NIFK MKI67 FHA domain-interacting nucleolar phosphoprotein in Homo sapiens (entries 1 to 298 of 894)

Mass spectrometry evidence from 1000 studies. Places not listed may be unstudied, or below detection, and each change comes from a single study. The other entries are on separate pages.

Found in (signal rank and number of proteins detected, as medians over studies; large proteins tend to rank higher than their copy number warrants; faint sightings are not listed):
  lung microvascular endothelial cells	no. 290 of 4600 (1 study)
  NCI-H929 cells	no. 420 of 8500 (1 study)
  TIG-3 cells	no. 590 of 6700 (1 study)
  OV231 cells	no. 630 of 7200 (1 study)
  RCC4 cells	no. 600 of 6300 (1 study)
  MEL202 R625G-DEG cells	no. 680 of 7900 (1 study)
  A549 cells (Homo sapiens with Simian adenovirus Y25 with Severe acute respiratory syndrome coronavirus 2)	no. 610 of 6400 (1 study)
  fibroblasts (Homo sapiens with Human betaherpesvirus 5)	no. 700 of 6900 (1 study)
  RC-K8 cells	no. 780 of 7800 (1 study)
  SUIT-2.028 cells	no. 380 of 1700 (1 study)
  KYSE-270 cells	no. 880 of 8300 (1 study)
  SU.86.86 cells	no. 870 of 7900 (1 study)
  embryonic stem cells	no. 840 of 7100 (6 studies, 640 to 1300)
  ChiPS4 cells	no. 650 of 3900 (1 study)
  HaCaT cells (Homo sapiens with Human alphaherpesvirus 1)	no. 800 of 5800 (1 study)
  JJN-3 cells	no. 980 of 8400 (1 study)
  RD cells (Homo sapiens with Enterovirus A71)	no. 540 of 2600 (1 study)
  TEX cells	no. 900 of 6800 (1 study)
  cancer cell lines	no. 930 of 6900 (2 studies, 690 to 1200)
  T-REx-293 cells	no. 950 of 7100 (2 studies, 800 to 1100)
  451Lu cells	no. 720 of 4000 (1 study)
  Patu-T cells	no. 600 of 2800 (1 study)
  1321N1 cells	no. 1200 of 11000 (1 study)
  D283 Med cells	no. 1100 of 9600 (1 study)
  GP2d cells	no. 900 of 6200 (1 study)
  ERα-CALUX cells	no. 800 of 4700 (1 study)
  SK-N-BE(2) cells (Homo sapiens with Human alphaherpesvirus 3)	no. 890 of 5600 (1 study)
  colon cancer cells	no. 960 of 6100 (1 study)
  NALM-6 cells	no. 1100 of 8100 (1 study)
  giant cell tumor of bone cells	no. 1000 of 7000 (1 study)
  HL-60 cells	no. 850 of 4600 (6 studies, 660 to 1500)
  osteosarcoma cells	no. 1100 of 7100 (1 study)
  SNU-C5 cells (Homo sapiens with Escherichia coli)	no. 1200 of 9100 (1 study)
  SW1990 cells	no. 1100 of 7000 (1 study)
  PEO1 cells	no. 1000 of 6300 (1 study)
  Huh7 cells (Homo sapiens with MERS coronavirus)	no. 1100 of 6900 (1 study)
  induced pluripotent stem cells	no. 1100 of 7200 (19 studies, middle half 1100 to 2000)
  proximal tubular epithelial cells	no. 1100 of 6400 (1 study)
  SK-MEL-28 cells	no. 1100 of 7000 (2 studies, 1100 to 1200)
  SNU-C5 cells	no. 1200 of 8000 (1 study)
  OMM2.3 cells	no. 790 of 3300 (1 study)
  PSN1 cells	no. 1300 of 8900 (1 study)
  OVCAR-8 cells	no. 1100 of 6000 (3 studies, 620 to 1800)
  A431 cells	no. 1200 of 7900 (3 studies, 1000 to 1900)
  KCNR cells	no. 1300 of 8700 (1 study)
  HMC3 cells	no. 1300 of 8100 (2 studies, 1200 to 1400)
  1BR3-hTERT cells	no. 1200 of 7400 (1 study)
  SK-N-BE(2)-C cells	no. 990 of 4700 (1 study)
  JeKo-1 cells	no. 1100 of 5500 (1 study)
  cultured breast cell line	no. 1200 of 6900 (1 study)
  CuFi-5 cells	no. 890 of 3700 (1 study)
  K029A cells	no. 1200 of 6600 (1 study)
  NCI-H1568 cells	no. 1300 of 7200 (1 study)
  PC-3 and PC-3M cells	no. 760 of 2600 (1 study)
  SK-MEL-147 cells	no. 1300 of 8000 (1 study)
  LM3 cells	no. 1100 of 5300 (1 study)
  N/TERT-1 keratinocytes	no. 1200 of 6900 (1 study)
  OV81.2 cells	no. 1300 of 7200 (1 study)
  lymphoma cell lines	no. 1400 of 9100 (1 study)
  mobilized peripheral blood CD34+ cells	no. 1400 of 8300 (1 study)
  gastric cancer cell lines	no. 1300 of 7500 (1 study)
  MIA PaCa-2 cells	no. 1200 of 5600 (10 studies, middle half 1000 to 1400)
  A375R cells	no. 1200 of 5600 (1 study)
  LS1034 cells	no. 1400 of 7900 (1 study)
  OCI-AML2 cells	no. 1100 of 5200 (2 studies, 780 to 1500)
  AMO-1 cells	no. 990 of 3900 (2 studies, 800 to 1200)
  T-ALL cells	no. 1400 of 7500 (1 study)
  U2OS cells	no. 1100 of 5200 (18 studies, middle half 770 to 1500)
  PLB-985 cells	no. 1200 of 5900 (1 study)
  MD55A3 cells	no. 1400 of 7700 (1 study)
  RKO cells	no. 1200 of 5200 (9 studies, middle half 960 to 1200)
  LS180 cells	no. 1700 of 11000 (1 study)
  HCT116 cells	no. 1200 of 5400 (32 studies, middle half 940 to 1400)
  pluripotent stem cells	no. 1200 of 5600 (1 study)
  TT cells	no. 1500 of 8100 (1 study)
  BLM cells	no. 1400 of 7700 (1 study)
  SK-BR-3 cells	no. 1200 of 5600 (3 studies, 1200 to 1300)
  iPSC-derived endothelial cells	no. 1300 of 6700 (1 study)
  JSQ-3 cells	no. 930 of 3300 (1 study)
  naive pluripotent stem cells	no. 1100 of 4300 (1 study)
  leukemic stem/progenitor cells	no. 1500 of 7800 (1 study)
  MDA-MB-231-LM2 cells	no. 1200 of 5600 (1 study)
  OVCAR-3 cells	no. 1500 of 8700 (2 studies, 960 to 2100)
  KM12 cells	no. 1200 of 5500 (2 studies, 900 to 1600)
  JHOC-5 cells	no. 1400 of 6900 (2 studies, 740 to 2000)
  ovarian clear cell carcinoma cells	no. 1300 of 6100 (1 study)
  AC16 cells (Homo sapiens with Severe acute respiratory syndrome coronavirus 2)	no. 1100 of 4400 (1 study)
  iPSC-derived cardiomyocyte differentiation culture	no. 1100 of 4400 (1 study)
  Expi293F cells	no. 980 of 3400 (1 study)
  HepG2 cells	no. 1400 of 6700 (17 studies, middle half 1200 to 1700)
  T2 cells	no. 1200 of 4700 (1 study)
  HAP1 cells	no. 1400 of 7000 (12 studies, middle half 1300 to 1600)
  UM-UC-3 cells	no. 1200 of 5200 (1 study)
  prostate cancer cells	no. 1400 of 7100 (3 studies, 580 to 2600)
  SK-N-SH cells (Homo sapiens with Severe acute respiratory syndrome coronavirus 2)	no. 1200 of 4600 (1 study)
  trophectoderm-like cells	no. 1600 of 8600 (1 study)
  SIG-M5 cells	no. 1300 of 5800 (1 study)
  A431/CCKBR cells	no. 1000 of 3500 (1 study)
  THP-1 macrophages (Homo sapiens with Vaccinia virus)	no. 1500 of 7200 (1 study)
  A549 cells (Homo sapiens with Influenza A virus)	no. 1400 of 7100 (4 studies, 1100 to 2000)
  H1688 cells	no. 800 of 2200 (1 study)
  HEK293T cells	no. 1300 of 5500 (42 studies, middle half 950 to 1900)
  tumor pericytes	no. 1300 of 5600 (1 study)
  Kasumi-1 cells	no. 1200 of 4500 (3 studies, 850 to 1900)
  cultured cancer cells	no. 1600 of 8300 (1 study)
  A549 cells (Homo sapiens with Human adenovirus C serotype 5)	no. 1300 of 5600 (1 study)
  iPSC-derived cardiac cells	no. 1400 of 6800 (1 study)
  A375 cells	no. 1400 of 6000 (13 studies, middle half 1100 to 1800)
  Flp-In T-REx 293 cells	no. 1600 of 8300 (1 study)
  Huh7 cells (Homo sapiens with Severe acute respiratory syndrome coronavirus 2)	no. 1400 of 5900 (2 studies, 1100 to 1600)
  HEK293T cells (Homo sapiens with Human immunodeficiency virus 2)	no. 510 of 820 (1 study)
  A1847 cells	no. 1200 of 4400 (1 study)
  MelJuSo cells	no. 1300 of 5000 (2 studies, 1200 to 1400)
  prostate tumor orthograft (Homo sapiens with Mus musculus)	no. 980 of 3000 (1 study)
  urothelial tumoroids	no. 1100 of 3800 (1 study)
  SW620 cells	no. 1500 of 6500 (5 studies, 960 to 2100)
  CD4+ T cells	no. 1600 of 7700 (3 studies, 1100 to 1700)
  BE(2)-C cells	no. 1300 of 5400 (2 studies, 1200 to 1500)
  KM12L4a cells	no. 1400 of 5600 (1 study)
  HEK293 cells	no. 1400 of 6000 (44 studies, middle half 1200 to 1900)
  HUVEC	no. 1500 of 6500 (5 studies, 1200 to 3700)
  293T cells (Homo sapiens with Severe acute respiratory syndrome coronavirus 2)	no. 1600 of 7600 (1 study)
  LNCaP cells	no. 1400 of 6100 (6 studies, 750 to 3600)
  SUM159PT cells	no. 1400 of 5600 (6 studies, 480 to 2300)
  HT-1080 cells	no. 1300 of 5000 (5 studies, 1000 to 2200)
  iPS cells	no. 1100 of 3400 (5 studies, 770 to 2000)
  SD-1 cells	no. 1400 of 5700 (1 study)
  HUVEC-CS cells	no. 1400 of 5900 (1 study)
  LUHMES cells	no. 1300 of 4700 (2 studies, 1200 to 1300)
  OCI-AML5 cells	no. 1400 of 5900 (1 study)
  Huh7 cells	no. 1600 of 7200 (11 studies, middle half 1400 to 1800)
  A549-ACE2 cells (Homo sapiens with Severe acute respiratory syndrome-related coronavirus)	no. 1400 of 5700 (1 study)
  HEL cells	no. 1400 of 5500 (1 study)
  A549-ACE2 cells	no. 1400 of 5700 (3 studies, 1300 to 1800)
  U937 cells	no. 1400 of 5400 (6 studies, 560 to 2900)
  fibroblasts	no. 1400 of 5700 (6 studies, 1000 to 1900)
  Ramos cells	no. 1300 of 4500 (5 studies, 1200 to 3300)
  fibroblasts (Homo sapiens with human cytomegalovirus)	no. 1500 of 6600 (1 study)
  MAST109 cells	no. 1800 of 8700 (1 study)
  pancreatic cancer cells	no. 1500 of 6300 (3 studies, 940 to 2600)
  iPSC-derived neuronal cells	no. 1700 of 7600 (1 study)
  Burkitt lymphoma tumor	no. 1300 of 4900 (1 study)
  HFFF2 cells (Homo sapiens with Human betaherpesvirus 5)	no. 1600 of 6800 (1 study)
  neural progenitor cells	no. 1600 of 7300 (3 studies, 1500 to 2300)
  KG-1 cells	no. 1500 of 6000 (1 study)
  ML-2 cells	no. 1500 of 5800 (1 study)
  HPNE cells	no. 1400 of 4900 (1 study)
  WPMY-1 cells	no. 1100 of 3100 (1 study)
  SKOV3-IP1 cells	no. 1500 of 6300 (1 study)
  luminal progenitor cells	no. 1500 of 5800 (1 study)
  A549-ACE2 cells (Homo sapiens with Severe acute respiratory syndrome coronavirus 2)	no. 1500 of 5700 (3 studies, 1300 to 1800)
  HaCaT cells	no. 1500 of 5800 (5 studies, 790 to 2200)
  WM-266-4 cells	no. 970 of 2500 (1 study)
  HEK293T cells (Homo sapiens with Human immunodeficiency virus 1)	no. 580 of 880 (1 study)
  Panc-1 cells	no. 1600 of 6600 (5 studies, 1000 to 2600)
  U-87 MG cells	no. 1700 of 7400 (3 studies, 1400 to 2400)
  SW480 and SW620 cells	no. 1200 of 3700 (1 study)
  Mast97 cells	no. 1800 of 8700 (1 study)
  DLD-1 cells	no. 1200 of 3800 (9 studies, middle half 1200 to 1400)
  SW480 cells	no. 1600 of 6500 (9 studies, middle half 1100 to 1900)
  hTERT RPE-1 cells	no. 1700 of 7100 (3 studies, 1500 to 2000)
  SF188 cells	no. 1000 of 2800 (1 study)
  A549-hACE2 cells (Homo sapiens with Severe acute respiratory syndrome coronavirus 2)	no. 1600 of 6700 (1 study)
  urothelial tumor cells	no. 1200 of 3700 (1 study)
  KG-1a cells	no. 1500 of 6000 (1 study)
  HFFF-TERT fibroblasts (Homo sapiens with Vaccinia virus)	no. 1700 of 6900 (2 studies, 1300 to 2100)
  AML blasts	no. 1500 of 5800 (2 studies, 1100 to 1900)
  monocyte-derived macrophages	no. 1500 of 5800 (3 studies, 450 to 3700)
  MCF10A cells	no. 1500 of 5600 (9 studies, middle half 1200 to 2000)
  HFFF-TERT fibroblasts	no. 1700 of 6900 (2 studies, 1400 to 2000)
  triple-negative breast cancer cells	no. 960 of 2300 (1 study)
  MRC-5 cells (Homo sapiens with Simian adenovirus Y25 with Severe acute respiratory syndrome coronavirus 2)	no. 1600 of 5900 (1 study)
  H460 cells	no. 1400 of 4800 (2 studies, 1200 to 1600)
  SQ20B cells	no. 1200 of 3200 (1 study)
  HD-MB03 cells	no. 1300 of 4300 (2 studies, 910 to 1800)
  HEK293T cells (Homo sapiens with Severe acute respiratory syndrome coronavirus 2)	no. 1500 of 5200 (1 study)
  SUP-T1 cells	no. 1100 of 2700 (2 studies, 770 to 1400)
  MDA-MB-468 cells	no. 1600 of 6200 (4 studies, 1300 to 1800)
  OECM-1 cells	no. 1700 of 6700 (1 study)
  Flp-In 293 cells	no. 1800 of 7700 (1 study)
  hCMEC/D3 cells	no. 1500 of 5500 (2 studies, 1500 to 1600)
  Ewing sarcoma xenograft tumors (Homo sapiens with Mus musculus)	no. 1600 of 5600 (1 study)
  HEL92.1.7 cells	no. 1600 of 5800 (1 study)
  SCC13 cells	no. 1400 of 4400 (1 study)
  RPMI-8226 cells	no. 1600 of 6200 (2 studies, 1500 to 1800)
  A549 cells	no. 1700 of 6300 (27 studies, middle half 1300 to 2200)
  HMy2.C1R cells	no. 1800 of 7700 (1 study)
  NT2-D1 cells	no. 1500 of 4800 (1 study)
  IMR-32 cells	no. 1200 of 3200 (1 study)
  VL-17A cells	no. 1700 of 6100 (1 study)
  OCI-AML3 cells	no. 1400 of 4300 (3 studies, 550 to 1800)
  NB4 cells	no. 1500 of 4900 (2 studies, 1400 to 1600)
  SKM-1 cells	no. 1600 of 6000 (1 study)
  HCCLM3 cells	no. 1600 of 5800 (1 study)
  amniotic fluid cells	no. 1100 of 2700 (1 study)
  Jurkat cells	no. 1600 of 5600 (19 studies, middle half 1300 to 2000)
  blastocyst	no. 1600 of 5800 (1 study)
  WM239A cells	no. 1800 of 7200 (1 study)
  RPTEC/TERT1 cells	no. 1300 of 4000 (1 study)
  COR-L24 cells	no. 2000 of 8500 (1 study)
  CHLA-266 cells	no. 1100 of 2700 (1 study)
  RS4;11 cells	no. 1600 of 5800 (1 study)
  LM2 cells	no. 1800 of 7400 (1 study)
  A549-hACE2 cells	no. 1800 of 6700 (1 study)
  hESC-derived organoids	no. 1800 of 7200 (1 study)
  K562 cells	no. 1700 of 6000 (22 studies, middle half 1100 to 2000)
  HCT-15 cells	no. 1600 of 5400 (1 study)
  H441 cells	no. 1900 of 7600 (3 studies, 1500 to 2300)
  A673 cells	no. 1700 of 5900 (2 studies, 1500 to 1900)
  NUGC cells	no. 1000 of 2200 (1 study)
  KM12C cells	no. 1800 of 6800 (1 study)
  MKN cells	no. 1000 of 2200 (1 study)
  neuroblastoma cells	no. 1400 of 3800 (1 study)
  HFFF2 cells	no. 1800 of 6700 (1 study)
  fibroblasts (Homo sapiens with Murine respirovirus)	no. 1900 of 7300 (1 study)
  A549 cells (Homo sapiens with Severe acute respiratory syndrome coronavirus 2)	no. 1400 of 4100 (4 studies, 1300 to 1600)
  HEK293 Flp-In cells	no. 2000 of 8400 (1 study)
  293T cells	no. 1600 of 5400 (2 studies, 1500 to 1700)
  HK-2 cells (Homo sapiens with Severe acute respiratory syndrome coronavirus 2)	no. 1500 of 4300 (1 study)
  AsPC-1 cells	no. 1600 of 5300 (2 studies, 1500 to 1800)
  Huh7 xenograft tumor (Homo sapiens with Mus musculus)	no. 1500 of 4400 (1 study)
  OE33 cells	no. 1500 of 4600 (2 studies, 1000 to 2000)
  SH-SY5Y cells	no. 1900 of 7300 (14 studies, middle half 1700 to 2100)
  glioma stem cells	no. 1900 of 7000 (3 studies, 1500 to 2500)
  KM12SM cells	no. 1800 of 6700 (1 study)
  KMS-34 cells	no. 1500 of 4700 (1 study)
  KBM-7 cells	no. 2000 of 7500 (1 study)
  double-positive cells	no. 1700 of 5800 (1 study)
  HSC-6 cells	no. 1300 of 3200 (1 study)
  imBMEP-A cells	no. 1300 of 3500 (1 study)
  HT-29 cells	no. 1900 of 7100 (6 studies, 630 to 2600)
  RH36 cells	no. 1500 of 4300 (1 study)
  HFFF-TERT fibroblasts (Homo sapiens with Human betaherpesvirus 5)	no. 1900 of 7000 (2 studies, 1800 to 2000)
  iPSC-derived midbrain progenitor cells	no. 1900 of 6700 (1 study)
  H226 cells	no. 1300 of 3100 (1 study)
  Huh7 cells (Homo sapiens with SARS coronavirus)	no. 1800 of 6500 (1 study)
  GSC456 glioblastoma stem cells	no. 1900 of 7000 (1 study)
  T24 cells	no. 2000 of 7700 (2 studies, 1200 to 2900)
  EOL-1 cells	no. 1800 of 5900 (1 study)
  low-grade serous ovarian carcinoma cell lines	no. 1700 of 5500 (1 study)
  CD8+ CAR-T cells	no. 1900 of 6400 (1 study)
  diffuse intrinsic pontine glioma cells	no. 1200 of 2600 (1 study)
  Huh1 cells	no. 1800 of 5900 (2 studies, 1300 to 2300)
  T cells	no. 1500 of 4200 (4 studies, 870 to 2400)
  SEM cells	no. 2100 of 8100 (1 study)
  THP-1 cells (Homo sapiens with Semliki Forest virus)	no. 1700 of 4900 (1 study)
  keratinocytes	no. 1600 of 4300 (3 studies, 1500 to 2500)
  iPSC-derived neural cells	no. 2200 of 8300 (1 study)
  MEG-01 cells	no. 2000 of 7300 (2 studies, 2000 to 2100)
  Calu-3 cells	no. 2100 of 7400 (2 studies, 1800 to 2300)
  AML cells	no. 1800 of 5800 (4 studies, 1700 to 2100)
  HGEK-16 gingival keratinocytes	no. 1300 of 3100 (1 study)
  neurons	no. 1800 of 5800 (1 study)
  UT-7 cells	no. 1900 of 5900 (1 study)
  RD cells	no. 2100 of 7700 (2 studies, 1500 to 2800)
  B-ALL cells	no. 1000 of 1800 (1 study)
  Mono-Mac-6 cells	no. 1900 of 6000 (1 study)
  MRC-5 cells	no. 1700 of 4700 (2 studies, 1300 to 2000)
  cholangiocytes	no. 2100 of 7500 (1 study)
  NBL-S cells	no. 1500 of 3900 (1 study)
  MM6 cells	no. 1900 of 5900 (1 study)
  Caco-2 cells (Homo sapiens with Severe acute respiratory syndrome coronavirus 2)	no. 1700 of 5100 (4 studies, 940 to 2900)
  CCRF-CEM cells	no. 1500 of 3600 (1 study)
  CD34+ hematopoietic stem/progenitor cells	no. 2000 of 7000 (1 study)
  C-28/I2 cells	no. 1500 of 3800 (1 study)
  MCF-7 cells	no. 1700 of 5000 (27 studies, middle half 1200 to 2400)
  SK-MEL-239 cells	no. 1700 of 4700 (1 study)
  Hs 578T cells	no. 1800 of 5600 (2 studies, 1200 to 2500)
  mesenchymal stem cells	no. 2000 of 6300 (3 studies, 1800 to 2500)
  OMM2.5 cells	no. 1400 of 3400 (1 study)
  acute myeloid leukemia cells	no. 1600 of 4300 (1 study)
  LS174T cells	no. 1700 of 4700 (2 studies, 1600 to 1800)
  SK-HEP-1 cells	no. 1500 of 3600 (1 study)
  NCI-H23 cells	no. 1800 of 5400 (2 studies, 1300 to 2400)
  THP-1 cells	no. 1800 of 4800 (17 studies, middle half 1100 to 1900)
  OCI cells	no. 1400 of 2900 (1 study)
  HBEC3-KT cells	no. 1700 of 4600 (1 study)
  GAMG cells	no. 2100 of 7000 (2 studies, 2000 to 2200)
  MO3.13 cells	no. 1000 of 1700 (3 studies, 750 to 1200)
  MOLT-4 cells	no. 1900 of 5600 (2 studies, 1200 to 2600)
  kidney tubular epithelial cells	no. 2400 of 9200 (1 study)
  SGBS preadipocytes	no. 1300 of 2600 (1 study)
  SNU-423 cells	no. 2100 of 6600 (1 study)
  CD8+ T cells	no. 1300 of 2600 (1 study)
  Calu-3 cells (Homo sapiens with Severe acute respiratory syndrome coronavirus 2)	no. 2200 of 7400 (4 studies, 1800 to 2300)
  CD4+CCR6+ T cells	no. 1800 of 5000 (1 study)
  intracellular in epithelial cells (Pseudomonas aeruginosa with Homo sapiens)	no. 1700 of 4200 (1 study)
  MDA-MB-231 cells	no. 1800 of 4700 (31 studies, middle half 1500 to 2300)
  PC-3 cells	no. 2100 of 6900 (7 studies, 1700 to 4400)
  BT40 cells	no. 1800 of 4600 (1 study)
  EBC-1 cells	no. 2200 of 7100 (1 study)
  Merkel cell carcinoma xenograft tumor (Homo sapiens with Mus musculus)	no. 2700 of 11000 (1 study)
  lymphoblastoid cells	no. 1600 of 3600 (2 studies, 1000 to 2100)
  N/TERT keratinocytes	no. 1800 of 4700 (1 study)
  C1R cells	no. 1200 of 2200 (1 study)
  VCaP cells	no. 2100 of 6300 (2 studies, 1300 to 2800)
  dermal microvascular endothelial cells	no. 2100 of 6700 (2 studies, 1900 to 2300)
  NCH82 cells	no. 1300 of 2600 (1 study)